**Mitotic arrest deficient 1 like 1 (Mad1l1), Rattus norvegicus**

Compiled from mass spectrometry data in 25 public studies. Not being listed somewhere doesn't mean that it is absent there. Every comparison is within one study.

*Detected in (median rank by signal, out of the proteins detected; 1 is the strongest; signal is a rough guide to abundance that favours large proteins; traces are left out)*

heart primordium: no. 1100 of 7200 (1 study)
primitive heart tube: no. 1500 of 7100 (1 study)
INS-1 cells: no. 1700 of 5000 (1 study)
thymus: no. 1500 of 3800 (1 study)
Sertoli cells: no. 1700 of 4400 (1 study)
liver: no. 2100 of 5900 (2 studies, 1200 to 2900)
kidney: no. 2300 of 7300 (3 studies, 1100 to 4200)
spermatocytes: no. 1900 of 4300 (1 study)
testis: no. 2400 of 5600 (1 study)
R28 cells: no. 2100 of 4200 (1 study)
atrial cardiomyocytes: no. 2300 of 4400 (1 study)
spermatids: no. 2500 of 4200 (1 study)
INS-1E cells: no. 3900 of 10000 (1 study)
lung: no. 3400 of 7600 (2 studies, 1900 to 5000)
NR8383 cells: no. 3200 of 6000 (1 study)
astrocytes: no. 2500 of 3700 (1 study)
cultured neuronal cells: no. 3300 of 6300 (1 study)
neurointermediate lobe of pituitary: no. 3700 of 7400 (2 studies, 3200 to 4100)
cardiomyocytes: no. 2700 of 4000 (1 study)
PC12 cells: no. 2700 of 3900 (1 study)
bone marrow mesenchymal stromal cells: no. 3800 of 7300 (1 study)
spinal cord: no. 3800 of 7100 (1 study)
kidney tubules: no. 3500 of 5900 (1 study)
heart: no. 3800 of 6700 (1 study)
glomerulus: no. 3800 of 6200 (1 study)
cerebellum molecular layer: no. 3500 of 5100 (1 study)

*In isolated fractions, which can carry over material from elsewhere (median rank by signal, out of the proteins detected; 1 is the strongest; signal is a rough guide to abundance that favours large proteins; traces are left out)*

INS-1E cells, nucleus: no. 590 of 9300 (1 study)

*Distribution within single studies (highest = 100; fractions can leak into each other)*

fractions of INS-1E cells: nucleus 100, whole 5, membranes 2, cytoplasm 1

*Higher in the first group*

3 days of differentiation vs undifferentiated myoblasts — membrane-enriched fraction of rat L6 myoblast cell line differentiated into myotubes — 1.5× (n=3)
7-day myotubes vs undifferentiated myoblasts — membrane-enriched fraction of rat L6 myoblast cell line differentiated into myotubes — 1.7× (n=3)

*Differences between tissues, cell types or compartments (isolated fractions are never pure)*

cytoplasm vs total lysate — Rattus norvegicus INS-1E cells — 10× lower (n=3)
membrane fraction vs total lysate — Rattus norvegicus INS-1E cells — 3.9× lower (n=3)
nucleus vs total lysate — Rattus norvegicus INS-1E cells — 19× higher (n=3)